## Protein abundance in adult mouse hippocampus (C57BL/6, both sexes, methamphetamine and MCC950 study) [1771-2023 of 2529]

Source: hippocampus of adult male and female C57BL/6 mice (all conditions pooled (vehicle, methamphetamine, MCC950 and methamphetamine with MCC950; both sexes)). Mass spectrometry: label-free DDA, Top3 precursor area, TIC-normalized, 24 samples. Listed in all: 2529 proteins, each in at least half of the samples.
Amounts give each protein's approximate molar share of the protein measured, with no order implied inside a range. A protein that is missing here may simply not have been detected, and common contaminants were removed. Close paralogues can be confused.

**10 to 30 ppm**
* Abcb8 (Mitochondrial potassium channel ATP-binding subunit) [Q9CXJ4]
* Abcd3 (ATP-binding cassette sub-family D member 3) [P55096]
* Abhd14b (Putative protein-lysine deacylase ABHD14B) [Q8VCR7]
* Abhd16a (Phosphatidylserine lipase ABHD16A) [Q9Z1Q2]
* Abhd6 (Monoacylglycerol lipase ABHD6) [Q8R2Y0]
* Abraxas2 (BRISC complex subunit Abraxas 2) [Q3TCJ1]
* Acsl1 (Long-chain-fatty-acid--CoA ligase 1) [P41216]
* Aimp1 (Aminoacyl tRNA synthase complex-interacting multifunctional protein 1) [P31230]
* Akr1b7 (Aldo-keto reductase family 1 member B7) [P21300]
* Alyref (THO complex subunit 4) [O08583]
* Amer2 (APC membrane recruitment protein 2) [Q8CCJ4]
* Ap1s1 (AP-1 complex subunit sigma-1A) [P61967]
* Ap3s2 (AP-3 complex subunit sigma-2) [Q8BSZ2]
* Apba2 (Amyloid-beta A4 precursor protein-binding family A member 2) [P98084]
* Apex1 (DNA repair nuclease/redox regulator APEX1) [P28352]
* Api5 (Apoptosis inhibitor 5) [O35841]
* Aplp1 (Amyloid beta precursor like protein 1) [Q03157]
* Aprt (Adenine phosphoribosyltransferase) [P08030]
* Araf (Serine/threonine-protein kinase A-Raf) [P04627]
* Arfgef2 (Brefeldin A-inhibited guanine nucleotide-exchange protein 2) [A2A5R2]
* Armc10 (Armadillo repeat-containing protein 10) [Q9D0L7]
* Armt1 (Damage-control phosphatase ARMT1) [A6H630]
* Asl (Argininosuccinate lyase) [Q91YI0]
* Asphd2 (Aspartate beta-hydroxylase domain-containing protein 2) [Q80VP9]
* Atg3 (Ubiquitin-like-conjugating enzyme ATG3) [Q9CPX6]
* Atp1a4 (Sodium/potassium-transporting ATPase subunit alpha-4) [Q9WV27]
* Atp9a (Probable phospholipid-transporting ATPase IIA) [O70228]
* Avl9 (Late secretory pathway protein AVL9 homolog) [Q80U56]
* Bag6 (Large proline-rich protein BAG6) [Q9Z1R2]
* Bcas3 (BCAS3 microtubule associated cell migration factor) [Q8CCN5]
* Bcl2l13 (Bcl-2-like protein 13) [P59017]
* Blvrb (Flavin reductase (NADPH)) [Q923D2]
* Bri3bp (BRI3-binding protein) [Q8BXV2]
* Btbd17 (BTB/POZ domain-containing protein 17) [Q9DB72]
* Cacna1a (Voltage-dependent P/Q-type calcium channel subunit alpha-1A) [P97445]
* Camkk1 (Calcium/calmodulin-dependent protein kinase kinase 1) [Q8VBY2]
* Carmil2 (Capping protein, Arp2/3 and myosin-I linker protein 2) [Q3V3V9]
* Cbr4 (3-oxoacyl-[acyl-carrier-protein] reductase) [Q91VT4]
* Ccdc22 (Coiled-coil domain-containing protein 22) [Q9JIG7]
* Ccdc6 (Coiled-coil domain-containing protein 6) [D3YZP9]
* Cd34 (Hematopoietic progenitor cell antigen CD34) [Q64314]
* Cdh13 (Cadherin-13) [Q9WTR5]
* Cdv3 (Protein CDV3) [Q4VAA2]
* Celf1 (CUGBP Elav-like family member 1) [P28659]
* Cep170b (Centrosomal protein of 170 kDa protein B) [Q80U49]
* Chm (Rab proteins geranylgeranyltransferase component A 1) [Q9QXG2]
* Chmp1a (Charged multivesicular body protein 1a) [Q921W0]
* Chmp1b2 (Charged multivesicular body protein 1B2) [Q9CQD4]
* Chmp3 (Charged multivesicular body protein 3) [Q9CQ10]
* Chrm1 (Muscarinic acetylcholine receptor M1) [P12657]
* Ckap4 (Cytoskeleton-associated protein 4) [Q8BMK4]
* Cnot1 (CCR4-NOT transcription complex subunit 1) [Q6ZQ08]
* Cpt1c (Palmitoyl thioesterase CPT1C) [Q8BGD5]
* Crtc1 (CREB-regulated transcription coactivator 1) [Q68ED7]
* Csnk2a2 (Casein kinase II subunit alpha') [O54833]
* Ctnnd1 (Catenin delta-1) [P30999]
* Cul4b (Cullin-4B) [A2A432]
* Dag1 (Dystroglycan 1) [Q62165]
* Dctn4 (Dynactin subunit 4) [Q8CBY8]
* Dctn5 (Dynactin subunit 5) [Q9QZB9]
* Ddx6 (Probable ATP-dependent RNA helicase DDX6) [P54823]
* Denr (Density-regulated protein) [Q9CQJ6]
* Dgkh (Diacylglycerol kinase eta) [D3YXJ0]
* Dgkz (Diacylglycerol kinase zeta) [Q80UP3]
* Dhrs4 (Dehydrogenase/reductase SDR family member 4) [Q99LB2]
* Diras1 (GTP-binding protein Di-Ras1) [Q91Z61]
* Dnaja3 (DnaJ homolog subfamily A member 3, mitochondrial) [Q99M87]
* Dnajb11 (DnaJ homolog subfamily B member 11) [Q99KV1]
* Drg2 (Developmentally-regulated GTP-binding protein 2) [Q9QXB9]
* Ech1 (Delta(3,5)-Delta(2,4)-dienoyl-CoA isomerase, mitochondrial) [O35459]
* Echdc1 (Ethylmalonyl-CoA decarboxylase) [Q9D9V3]
* Eif1ax (Eukaryotic translation initiation factor 1A, X-chromosomal) [Q8BMJ3]
* Eif3e (Eukaryotic translation initiation factor 3 subunit E) [P60229]
* Eif3i (Eukaryotic translation initiation factor 3 subunit I) [Q9QZD9]
* Eipr1 (EARP and GARP complex-interacting protein 1) [Q8K0G5]
* Emc1 (ER membrane protein complex subunit 1) [Q8C7X2]
* Enah (Protein enabled homolog) [Q03173]
* Enpp6 (Glycerophosphocholine cholinephosphodiesterase ENPP6) [Q8BGN3]
* Entpd2 (Ectonucleoside triphosphate diphosphohydrolase 2) [O55026]
* Erg28 (Ergosterol biosynthetic protein 28 homolog) [Q9ERY9]
* Erh (Enhancer of rudimentary homolog) [P84089]
* Eri3 (ERI1 exoribonuclease 3) [Q8C460]
* Exoc1 (Exocyst complex component 1) [Q8R3S6]
* Exoc5 (Exocyst complex component 5) [Q3TPX4]
* Fam98b (Protein FAM98B) [Q80VD1]
* Farp1 (FERM, ARHGEF and pleckstrin domain-containing protein 1) [F8VPU2]
* Fermt2 (Fermitin family homolog 2) [Q8CIB5]
* Frrs1l (DOMON domain-containing protein FRRS1L) [B1AXV0]
* Fxyd6 (FXYD domain-containing ion transport regulator 6) [Q9D164]
* Gabra2 (Gamma-aminobutyric acid receptor subunit alpha-2) [P26048]
* Gcdh (Glutaryl-CoA dehydrogenase, mitochondrial) [Q60759]
* Gfus (GDP-L-fucose synthase) [P23591]
* Ggct (Gamma-glutamylcyclotransferase) [Q9D7X8]
* Glg1 (Golgi apparatus protein 1) [Q61543]
* Glrx5 (Glutaredoxin-related protein 5, mitochondrial) [Q80Y14]
* Gmppb (Mannose-1-phosphate guanylyltransferase catalytic subunit beta) [Q8BTZ7]
* Gnpda1 (Glucosamine-6-phosphate deaminase 1) [O88958]
* Grk2 (Beta-adrenergic receptor kinase 1) [Q99MK8]
* Grpel1 (GrpE protein homolog 1, mitochondrial) [Q99LP6]
* Gss (Glutathione synthetase) [P51855]
* Gstm7 (Glutathione S-transferase Mu 7) [Q80W21]
* Gucy1b1 (Guanylate cyclase soluble subunit beta-1) [O54865]
* H2bu2 (H2B.U histone 2) [Q9D2U9]
* Hcfc1 (Host cell factor 1) [Q61191]
* Hdac2 (Histone deacetylase 2) [P70288]
* Hmgcs1 (Hydroxymethylglutaryl-CoA synthase, cytoplasmic) [Q8JZK9]
* Hnrnpdl (Heterogeneous nuclear ribonucleoprotein D-like) [Q9Z130]
* Hnrnpf (Heterogeneous nuclear ribonucleoprotein F) [Q9Z2X1]
* Hnrnph2 (Heterogeneous nuclear ribonucleoprotein H2) [P70333]
* Hnrnpll (Heterogeneous nuclear ribonucleoprotein L-like) [Q921F4]
* Hsd17b11 (Estradiol 17-beta-dehydrogenase 11) [Q9EQ06]
* Hsdl1 (Inactive hydroxysteroid dehydrogenase-like protein 1) [Q8BTX9]
* Huwe1 (E3 ubiquitin-protein ligase HUWE1) [Q7TMY8]
* Ilf3 (Interleukin enhancer-binding factor 3) [Q9Z1X4]
* Impdh2 (Inosine-5'-monophosphate dehydrogenase 2) [P24547]
* Isoc2a (Isochorismatase domain-containing protein 2A) [P85094]
* Itm2b (Integral membrane protein 2B) [O89051]
* Kcnd2 (A-type voltage-gated potassium channel KCND2) [Q9Z0V2]
* Kiaa1671 (Uncharacterized protein KIAA1671) [Q8BRV5]
* Kpna1 (Importin subunit alpha-5) [Q60960]
* Kras (GTPase KRas) [P32883]
* Lars1 (Leucine--tRNA ligase, cytoplasmic) [Q8BMJ2]
* Lrrc47 (Leucine-rich repeat-containing protein 47) [Q505F5]
* Lrrc4b (Leucine-rich repeat-containing protein 4B) [P0C192]
* Lrrc7 (Leucine-rich repeat-containing protein 7) [Q80TE7]
* Lrrtm1 (Leucine-rich repeat transmembrane neuronal protein 1) [Q8K377]
* Lynx1 (Ly-6/neurotoxin-like protein 1) [P0DP60]
* Lypla1 (Acyl-protein thioesterase 1) [P97823]
* Lysmd2 (LysM and putative peptidoglycan-binding domain-containing protein 2) [Q9D7V2]
* Macroh2a1 (Core histone macro-H2A.1) [Q9QZQ8]
* Magohb (Protein mago nashi homolog 2) [Q9CQL1]
* Manf (Mesencephalic astrocyte-derived neurotrophic factor) [Q9CXI5]
* Map2k6 (Dual specificity mitogen-activated protein kinase kinase 6) [P70236]
* Map7d1 (MAP7 domain-containing protein 1) [A2AJI0]
* Mark3 (MAP/microtubule affinity-regulating kinase 3) [Q03141]
* Mars1 (Methionine--tRNA ligase, cytoplasmic) [Q68FL6]
* Mat2b (Methionine adenosyltransferase 2 subunit beta) [Q99LB6]
* Mblac2 (Acyl-coenzyme A thioesterase MBLAC2) [Q8BL86]
* Mccc1 (Methylcrotonoyl-CoA carboxylase subunit alpha, mitochondrial) [Q99MR8]
* Mcts1 (Malignant T-cell-amplified sequence 1) [Q9DB27]
* Mdp1 (Magnesium-dependent phosphatase 1) [Q9D967]
* Me2 (NAD-dependent malic enzyme, mitochondrial) [Q99KE1]
* Mgst3 (Glutathione S-transferase 3, mitochondrial) [Q9CPU4]
* Micu1 (Calcium uptake protein 1, mitochondrial) [Q8VCX5]
* Mien1 (Migration and invasion enhancer 1) [Q9CQ86]
* Mlf2 (Myeloid leukemia factor 2) [Q99KX1]
* Mmut (Methylmalonyl-CoA mutase, mitochondrial) [P16332]
* Mst1r (Macrophage-stimulating protein receptor) [Q62190]
* Mt3 (Metallothionein-3) [P28184]
* Mtfr1l (Mitochondrial fission regulator 1-like) [Q9CWE0]
* Mtmr1 (Phosphatidylinositol-3-phosphate phosphatase MTMR1) [Q9Z2C4]
* Nap1l1 (Nucleosome assembly protein 1-like 1) [P28656]
* Nectin1 (Nectin-1) [Q9JKF6]
* Nf1 (Neurofibromin) [Q04690]
* Nfu1 (NFU1 iron-sulfur cluster scaffold homolog, mitochondrial) [Q9QZ23]
* Nos1 (Nitric oxide synthase 1) [Q9Z0J4]
* Nrn1 (Neuritin) [Q8CFV4]
* Nucb1 (Nucleobindin-1) [Q02819]
* Nudcd3 (NudC domain-containing protein 3) [Q8R1N4]
* Nudt2 (Bis(5'-nucleosyl)-tetraphosphatase [asymmetrical]) [P56380]
* Ocrl (Inositol polyphosphate 5-phosphatase OCRL) [Q6NVF0]
* Osbpl1a (Oxysterol-binding protein-related protein 1) [Q91XL9]
* Pcp4l1 (Purkinje cell protein 4-like protein 1) [Q6W8Q3]
* Pef1 (Peflin) [Q8BFY6]
* Pfas (Phosphoribosylformylglycinamidine synthase) [Q5SUR0]
* Pfdn5 (Prefoldin subunit 5) [Q9WU28]
* Pgam2 (Phosphoglycerate mutase 2) [O70250]
* Pgam5 (Serine/threonine-protein phosphatase PGAM5, mitochondrial) [Q8BX10]
* Pitpnb (Phosphatidylinositol transfer protein beta isoform) [P53811]
* Pitpnc1 (Cytoplasmic phosphatidylinositol transfer protein 1) [Q8K4R4]
* Plcl2 (Inactive phospholipase C-like protein 2) [Q8K394]
* Ppp2r2d (Serine/threonine-protein phosphatase 2A 55 kDa regulatory subunit B delta isoform) [Q925E7]
* Ppp2r5a (Serine/threonine-protein phosphatase 2A 56 kDa regulatory subunit alpha isoform) [Q6PD03]
* Prkar1b (cAMP-dependent protein kinase type I-beta regulatory subunit) [P12849]
* Prkcd (Protein kinase C delta type) [P28867]
* Prmt5 (Protein arginine N-methyltransferase 5) [Q8CIG8]
* Prpsap2 (Phosphoribosyl pyrophosphate synthase-associated protein 2) [Q8R574]
* Ptp4a2 (Protein tyrosine phosphatase type IVA 2) [O70274]
* Ptprn2 (Receptor-type tyrosine-protein phosphatase N2) [P80560]
* Pzp (Pregnancy zone protein) [Q61838]
* Rab23 (Ras-related protein Rab-23) [P35288]
* Rabggtb (Geranylgeranyl transferase type-2 subunit beta) [P53612]
* Ranbp3 (Ran-binding protein 3) [Q9CT10]
* Rap1b (Ras-related protein Rap-1b) [Q99JI6]
* Rap1gap2 (Rap1 GTPase-activating protein 2) [Q5SVL6]
* Rbbp4 (Histone-binding protein RBBP4) [Q60972]
* Rbm14 (RNA-binding protein 14) [Q8C2Q3]
* Reep2 (Receptor expression-enhancing protein 2) [Q8VCD6]
* Rimbp2 (RIMS-binding protein 2) [Q80U40]
* Rnf214 (RING finger protein 214) [Q8BFU3]
* Rnmt (mRNA cap guanine-N(7) methyltransferase) [Q9D0L8]
* RO60 (RNA-binding protein Ro60) [O08848]
* Rpl21 (Large ribosomal subunit protein eL21) [O09167]
* Rpl29 (Large ribosomal subunit protein eL29) [P47915]
* Rpl37a (Large ribosomal subunit protein eL43) [P61514]
* Rps15 (Small ribosomal subunit protein uS19) [P62843]
* Rps24 (Small ribosomal subunit protein eS24) [P62849]
* Rrbp1 (Ribosome-binding protein 1) [Q99PL5]
* S100a13 (Protein S100-A13) [P97352]
* Sar1b (Small COPII coat GTPase SAR1B) [Q9CQC9]
* Sarnp (SAP domain-containing ribonucleoprotein) [Q9D1J3]
* Scrn3 (Secernin-3) [Q3TMH2]
* Sdr39u1 (Epimerase family protein SDR39U1) [Q5M8N4]
* Sec61a1 (Protein transport protein Sec61 subunit alpha isoform 1) [P61620]
* Serpina3k (Serine protease inhibitor A3K) [P07759]
* Setd7 (Histone-lysine N-methyltransferase SETD7) [Q8VHL1]
* Sez6l2 (Seizure 6-like protein 2) [Q4V9Z5]
* Shmt2 (Serine hydroxymethyltransferase, mitochondrial) [Q9CZN7]
* Shroom2 (Protein Shroom2) [A2ALU4]
* Sik3 (Serine/threonine-protein kinase SIK3) [Q6P4S6]
* Slc2a1 (Solute carrier family 2, facilitated glucose transporter member 1) [P17809]
* Slc38a3 (Sodium-coupled neutral amino acid transporter 3) [Q9DCP2]
* Slc39a10 (Zinc transporter ZIP10) [Q6P5F6]
* Slc9a1 (Sodium/hydrogen exchanger 1) [Q61165]
* Slirp (SRA stem-loop-interacting RNA-binding protein, mitochondrial) [Q9D8T7]
* Snx4 (Sorting nexin-4) [Q91YJ2]
* Srgap2 (SLIT-ROBO Rho GTPase-activating protein 2) [Q91Z67]
* Stmn3 (Stathmin-3) [O70166]
* Sumo2 (Small ubiquitin-related modifier 2) [P61957]
* Svip (Small VCP/p97-interacting protein) [Q3UZP4]
* Syt2 (Synaptotagmin-2) [P46097]
* Tagln2 (Transgelin-2) [Q9WVA4]
* Tcea1 (Transcription elongation factor A protein 1) [P10711]
* Thnsl1 (Threonine synthase-like 1) [Q8BH55]
* Tmed9 (Transmembrane emp24 domain-containing protein 9) [Q99KF1]
* Tmem33 (Transmembrane protein 33) [Q9CR67]
* Tmpo (Lamina-associated polypeptide 2, isoforms beta/delta/epsilon/gamma) [Q61029]
* Tmsb4x (Thymosin beta-4) [P20065]
* Tmx3 (Protein disulfide-isomerase TMX3) [Q8BXZ1]
* Tmx4 (Thioredoxin-related transmembrane protein 4) [Q8C0L0]
* Tollip (Toll-interacting protein) [Q9QZ06]
* Tpm4 (Tropomyosin alpha-4 chain) [Q6IRU2]
* Tpp1 (Tripeptidyl-peptidase 1) [O89023]
* Trappc5 (Trafficking protein particle complex subunit 5) [Q9CQA1]
* Trappc6b (Trafficking protein particle complex subunit 6B) [Q9D289]
* Trim9 (E3 ubiquitin-protein ligase TRIM9) [Q8C7M3]
* Tsg101 (Tumor susceptibility gene 101 protein) [Q61187]
* Tsn (Translin) [Q62348]
* U2af2 (Splicing factor U2AF 65 kDa subunit) [P26369]
* Uba5 (Ubiquitin-like modifier-activating enzyme 5) [Q8VE47]
* Ube3a (Ubiquitin-protein ligase E3A) [O08759]
* Ubqln1 (Ubiquilin-1) [Q8R317]
* Ubxn1 (UBX domain-containing protein 1) [Q922Y1]
* Vcpip1 (Deubiquitinating protein VCPIP1) [Q8CDG3]
* Vgf (Neurosecretory protein VGF) [Q0VGU4]
* Vps25 (Vacuolar protein-sorting-associated protein 25) [Q9CQ80]
* Vps26a (Vacuolar protein sorting-associated protein 26A) [P40336]
* Vps51 (Vacuolar protein sorting-associated protein 51 homolog) [Q3UVL4]
* Vps52 (Vacuolar protein sorting-associated protein 52 homolog) [Q8C754]
* Vps53 (Vacuolar protein sorting-associated protein 53 homolog) [Q8CCB4]
* Vti1a (Vesicle transport through interaction with t-SNAREs homolog 1A) [O89116]
* Wdfy1 (WD repeat and FYVE domain-containing protein 1) [E9Q4P1]
* Wdr48 (WD repeat-containing protein 48) [Q8BH57]